# AKR1B10 (Aldo-keto reductase family 1 member B10), Homo sapiens (entries 1 to 202 of 405)

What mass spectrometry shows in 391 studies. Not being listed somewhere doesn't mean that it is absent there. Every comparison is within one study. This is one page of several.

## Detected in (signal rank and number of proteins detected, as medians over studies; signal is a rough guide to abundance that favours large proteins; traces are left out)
Huh1 cells  rank 2 of 5900 (2 studies, 1 to 3)
A549-ACE2 cells (Homo sapiens with Severe acute respiratory syndrome-related coronavirus)  rank 6 of 5700 (1 study)
SNU-475 cells  rank 3 of 1000 (1 study)
A-498 cells  rank 7 of 5300 (2 studies, 6 to 8)
UMRC-2 cells  rank 6 of 2400 (1 study)
A549 cells (Homo sapiens with Influenza B virus)  rank 14 of 5300 (1 study)
A549 cells  rank 16 of 6200 (32 studies, middle half 9 to 34)
A549 cells (Homo sapiens with Simian adenovirus Y25 with Severe acute respiratory syndrome coronavirus 2)  rank 16 of 6400 (1 study)
A549 cells (Homo sapiens with Severe acute respiratory syndrome coronavirus 2)  rank 14 of 4100 (4 studies, 3 to 32)
NUGC cells  rank 12 of 2200 (1 study)
A549 cells (Homo sapiens with Influenza A virus)  rank 22 of 7100 (4 studies, 5 to 47)
liver microtissues  rank 13 of 1300 (1 study)
Caki-2 cells  rank 17 of 2100 (2 studies, 13 to 21)
H1944 cells  rank 20 of 2700 (1 study)
A549-ACE2 cells  rank 32 of 5700 (3 studies, 4 to 63)
jejunal enterocytes  rank 34 of 6200 (1 study)
A549-ACE2 cells (Homo sapiens with Severe acute respiratory syndrome coronavirus 2)  rank 34 of 5700 (3 studies, 9 to 61)
HCCLM3 cells  rank 39 of 5800 (1 study)
HepaRG cells  rank 26 of 2200 (3 studies, 22 to 28)
jejunal mucosa  rank 48 of 6400 (1 study)
H1792 cells  rank 34 of 2900 (1 study)
liver spheroids  rank 40 of 3700 (2 studies, 32 to 47)
small intestine epithelium  rank 21 of 890 (1 study)
A549 cells (Homo sapiens with Human adenovirus C serotype 5)  rank 53 of 5600 (1 study)
OE19 cells  rank 52 of 3200 (1 study)
BT-20 cells  rank 71 of 6000 (2 studies, 7 to 140)
A549-hACE2 cells  rank 76 of 6700 (1 study)
A549-hACE2 cells (Homo sapiens with Severe acute respiratory syndrome coronavirus 2)  rank 86 of 6700 (1 study)
epidermis of skin equivalent  rank 66 of 3700 (1 study)
skin organoid epidermis  rank 110 of 7100 (1 study)
hepatocyte spheroids  rank 110 of 3200 (3 studies, 52 to 390)
H460 cells  rank 110 of 3000 (1 study)
OVSAHO cells  rank 140 of 5000 (1 study)
pancreatic ductal adenocarcinoma xenograft (Homo sapiens with Mus musculus)  rank 130 of 2800 (1 study)
ileum  rank 150 of 3500 (1 study)
JHOC-5 cells  rank 190 of 5100 (1 study)
NUGC-4 cells  rank 140 of 2300 (1 study)
urothelial tumor cells  rank 180 of 3700 (1 study)
HT-29 cells  rank 250 of 6800 (5 studies, 150 to 1600)
neuroblastoma cells  rank 88 of 800 (1 study)
terminal ileum  rank 130 of 1500 (1 study)
duodenum  rank 120 of 1300 (2 studies, 48 to 200)
urothelial tumoroids  rank 210 of 3800 (1 study)
BxPC-3 cells  rank 210 of 3400 (2 studies, 200 to 210)
ileal surface epithelium  rank 120 of 1100 (1 study)
COR-L24 cells  rank 340 of 8500 (1 study)
VL-17A cells  rank 300 of 6100 (1 study)
2-cell embryo  rank 330 of 6100 (1 study)
intestinal organoid monolayers (Homo sapiens with microbial community)  rank 350 of 6300 (1 study)
jejunum  rank 59 of 160 (1 study)
nasal secretions  rank 180 of 1400 (1 study)
germinal vesicle oocytes  rank 370 of 6000 (1 study)
gastric cancer cell lines  rank 420 of 7500 (1 study)
tumor interstitial fluid  rank 240 of 2200 (1 study)
gingival fibroblasts (Homo sapiens with Human alphaherpesvirus 1)  rank 370 of 5200 (1 study)
pheochromocytoma cells  rank 320 of 3600 (1 study)
KURAMOCHI cells  rank 400 of 5100 (1 study)
esophagus  rank 350 of 3400 (5 studies, 170 to 770)
choroid plexus organoids  rank 480 of 6300 (1 study)
CaOV3 cells  rank 450 of 5000 (1 study)
induced hepatocytes  rank 480 of 5900 (1 study)
HepG2 cells  rank 500 of 6200 (17 studies, middle half 340 to 870)
nasal epithelium ALI culture  rank 430 of 4300 (1 study)
SW1463 cells  rank 600 of 8600 (1 study)
head and neck squamous cell carcinoma tumor  rank 620 of 9200 (1 study)
CFPAC-1 cells  rank 310 of 2200 (2 studies, 260 to 370)
bile  rank 310 of 2000 (2 studies, 240 to 380)
intestinal epithelial cell monolayers  rank 520 of 5500 (1 study)
786-O cells  rank 280 of 1600 (1 study)
anus  rank 360 of 2600 (1 study)
nasal epithelium ALI culture (Homo sapiens with Severe acute respiratory syndrome coronavirus 2)  rank 470 of 4300 (1 study)
colon goblet cells  rank 600 of 6800 (1 study)
C3A cells  rank 430 of 3400 (1 study)
SNU-387 cells  rank 580 of 6300 (2 studies, 370 to 800)
stratum corneum  rank 450 of 3500 (1 study)
cervix  rank 160 of 460 (1 study)
colon mucosa  rank 470 of 3700 (4 studies, 330 to 800)
upper respiratory tract swabs (Homo sapiens with Severe acute respiratory syndrome coronavirus 2)  rank 280 of 1200 (1 study)
uterine fluid  rank 400 of 2400 (1 study)
ascending colon  rank 410 of 2300 (1 study)
HepAD38 cells  rank 580 of 4400 (1 study)
LS180 cells  rank 920 of 11000 (1 study)
epidermis  rank 330 of 1400 (2 studies, 260 to 410)
hepatic progenitor cells  rank 520 of 3400 (1 study)
oral squamous cell carcinoma  rank 620 of 4600 (1 study)
lung adenocarcinoma cells  rank 800 of 7100 (2 studies, 31 to 1600)
gastric tumor tissue  rank 370 of 1500 (1 study)
HCC1937 cells  rank 660 of 4100 (1 study)
pericytes  rank 840 of 6500 (1 study)
alveolar type 2 epithelial cells  rank 540 of 2600 (1 study)
oocytes  rank 480 of 1900 (1 study)
saliva  rank 280 of 640 (10 studies, middle half 210 to 350)
urinary bladder  rank 770 of 4600 (1 study)
anterior lens capsule  rank 860 of 5500 (1 study)
enteroids  rank 970 of 6300 (1 study)
HPAF-II cells  rank 590 of 2300 (2 studies, 480 to 700)
oral squamous cell carcinoma tissue  rank 520 of 1700 (1 study)
Calu-3 cells (Homo sapiens with Severe acute respiratory syndrome coronavirus 2)  rank 1100 of 7400 (4 studies, 380 to 2900)
primary hepatocytes  rank 910 of 4900 (3 studies, 770 to 1300)
pancreatic stroma  rank 950 of 5300 (1 study)
intestine  rank 640 of 2400 (2 studies, 170 to 1100)
bronchoalveolar lavage fluid  rank 570 of 1900 (2 studies, 340 to 800)
dermal interstitial fluid  rank 480 of 1300 (1 study)
glioblastoma cells  rank 1100 of 7200 (3 studies, 460 to 2100)
vagina (microbial community with Homo sapiens)  rank 310 of 520 (1 study)
lung  rank 1100 of 6700 (4 studies, 910 to 1400)
Calu-3 cells  rank 1200 of 7400 (2 studies, 390 to 2000)
Huh7 cells (Homo sapiens with Severe acute respiratory syndrome coronavirus 2)  rank 890 of 4200 (1 study)
pericytes (Homo sapiens with Human immunodeficiency virus 1 with Severe acute respiratory syndrome coronavirus 2)  rank 1100 of 6500 (1 study)
mammary xenograft tumor (Homo sapiens with Mus musculus)  rank 1300 of 8300 (1 study)
exocrine pancreas parenchyma  rank 1100 of 5900 (1 study)
HBEC3-KT cells  rank 980 of 4600 (1 study)
liver  rank 1000 of 4800 (17 studies, middle half 700 to 1800)
olfactory mucosa  rank 840 of 3300 (1 study)
pericytes (Homo sapiens with Severe acute respiratory syndrome coronavirus 2)  rank 1200 of 6500 (1 study)
adrenal gland  rank 1000 of 4900 (2 studies, 340 to 1700)
pancreatic tumor  rank 1300 of 7600 (3 studies, 1200 to 2900)
bronchial epithelial cells  rank 1000 of 4600 (2 studies, 370 to 1700)
colon  rank 1000 of 4400 (6 studies, 480 to 2500)
LM3 cells  rank 1100 of 5300 (1 study)
craniopharyngioma  rank 1200 of 5300 (1 study)
urine  rank 760 of 2100 (2 studies, 390 to 1100)
metastatic pancreatic ductal adenocarcinoma tumor  rank 1400 of 7000 (1 study)
sputum  rank 710 of 1800 (3 studies, 430 to 1000)
IGROV1 cells  rank 1200 of 5200 (1 study)
Ewing sarcoma xenograft tumors (Homo sapiens with Mus musculus)  rank 1200 of 5600 (1 study)
hepatocyte-like cells  rank 950 of 3300 (1 study)
proximal colon  rank 660 of 1600 (1 study)
pancreatic duct-like organoids  rank 1200 of 5000 (2 studies, 1100 to 1300)
astrocytes (Homo sapiens with Human immunodeficiency virus 1 with Severe acute respiratory syndrome coronavirus 2)  rank 1300 of 5600 (1 study)
H4 cells  rank 1200 of 5100 (1 study)
bile duct  rank 920 of 2800 (2 studies, 260 to 1600)
gingival crevicular fluid (Homo sapiens with microbial community)  rank 880 of 2500 (1 study)
MDA-MB-468 cells  rank 1300 of 4800 (4 studies, 150 to 1700)
gingival crevicular fluid  rank 550 of 880 (1 study)
astrocytes (Homo sapiens with Severe acute respiratory syndrome coronavirus 2)  rank 1400 of 5600 (1 study)
skin  rank 1200 of 3400 (6 studies, 360 to 2100)
PNT1A cells  rank 1500 of 5300 (1 study)
esophageal epithelium  rank 1000 of 2500 (1 study)
blastocyst  rank 1600 of 5800 (1 study)
cultured adipocytes  rank 1700 of 6000 (1 study)
colorectal cancer organoids  rank 1300 of 3800 (2 studies, 350 to 2300)
LPS141 cells  rank 1800 of 6600 (1 study)
LN-18 cells  rank 1000 of 2300 (1 study)
saliva (microbial community with Homo sapiens)  rank 730 of 1100 (1 study)
hepatocytes  rank 1300 of 3400 (6 studies, 470 to 3100)
U251 cells  rank 1300 of 3600 (1 study)
kidney  rank 1300 of 3000 (5 studies, 570 to 2900)
tumor pericytes  rank 1800 of 5600 (1 study)
rectal cancer  rank 1500 of 4000 (1 study)
melanoma  rank 2100 of 7400 (2 studies, 1600 to 2600)
pancreatic β-like cell spheroids  rank 1200 of 2400 (1 study)
distal colon  rank 970 of 1600 (1 study)
transplanted colon organoids  rank 1700 of 4700 (1 study)
SK-MEL-2 cells  rank 2000 of 6600 (1 study)
colon organoids  rank 1900 of 5400 (2 studies, 840 to 2900)
thrombus  rank 1200 of 2300 (1 study)
limbal epithelial stem cells  rank 1700 of 4100 (1 study)
KGN cells  rank 1700 of 4100 (1 study)
pancreas  rank 2100 of 6300 (2 studies, 290 to 3900)
Jurkat cells  rank 2500 of 8400 (3 studies, 1600 to 4000)
renal proximal tubular epithelial cells (Homo sapiens with BK polyomavirus)  rank 2200 of 6400 (1 study)
astrocytes  rank 2000 of 5600 (1 study)
breast  rank 2200 of 6600 (2 studies, 1300 to 3100)
ES-2 cells  rank 1900 of 4800 (1 study)
renal proximal tubular epithelial cells  rank 2200 of 6400 (1 study)
bronchial epithelial cells (Homo sapiens with Severe acute respiratory syndrome-related coronavirus)  rank 2100 of 5400 (1 study)
NCI-H2030 cells  rank 2100 of 5600 (2 studies, 810 to 3400)
colorectal tumor  rank 2100 of 5100 (4 studies, 1800 to 3700)
ovarian tumor  rank 2800 of 8900 (1 study)
MCF10A cells  rank 2500 of 7300 (4 studies, 1900 to 2900)
SU.86.86 cells  rank 2600 of 7900 (1 study)
lung tumor  rank 2000 of 4700 (5 studies, 680 to 4000)
bronchial epithelial cells (Homo sapiens with Severe acute respiratory syndrome coronavirus 2)  rank 2200 of 5400 (1 study)
NIH:OVCAR-3 cells  rank 2200 of 4900 (1 study)
breast cell lines  rank 1500 of 2300 (1 study)
Caki-1 cells  rank 1500 of 2200 (1 study)
ovarian carcinoma  rank 2100 of 4400 (1 study)
glioblastoma primary cells  rank 1800 of 3200 (1 study)
pancreatic neuroendocrine neoplasm  rank 2700 of 7000 (1 study)
cardiac fibroblasts  rank 2100 of 3900 (1 study)
OKF6/TERT1 cells  rank 2200 of 4100 (1 study)
granulosa cells  rank 2400 of 5200 (2 studies, 2100 to 2800)
SUM159PT cells  rank 2500 of 5400 (2 studies, 1300 to 3700)
urothelial cells (Homo sapiens with BK polyomavirus)  rank 3000 of 7500 (1 study)
HMC3 cells  rank 3100 of 8200 (1 study)
urothelial cells  rank 3000 of 7500 (1 study)
luminal progenitor cells  rank 2700 of 5800 (1 study)
HUVEC  rank 3300 of 8900 (2 studies, 2100 to 4500)
LS174T cells  rank 2500 of 4700 (2 studies, 1100 to 3800)
EBC-1 cells  rank 3100 of 7100 (1 study)
Merkel cell carcinoma xenograft tumor (Homo sapiens with Mus musculus)  rank 3800 of 11000 (1 study)
Huh7 cells  rank 3200 of 7400 (5 studies, 1400 to 5000)
kidney tubulointerstitium  rank 3100 of 6800 (1 study)
intermediate monocytes  rank 2400 of 4100 (1 study)
A2780 cells  rank 3100 of 6300 (2 studies, 1700 to 4600)
NCI-H1650 cells  rank 2300 of 3300 (1 study)
dermal fibroblasts  rank 3000 of 5700 (1 study)
T-REx-293 cells  rank 3800 of 8900 (1 study)
Huh7 cells (Homo sapiens with MERS coronavirus)  rank 3300 of 6900 (1 study)
valve interstitial cells  rank 3500 of 7600 (1 study)
SCaBER cells  rank 3000 of 5400 (1 study)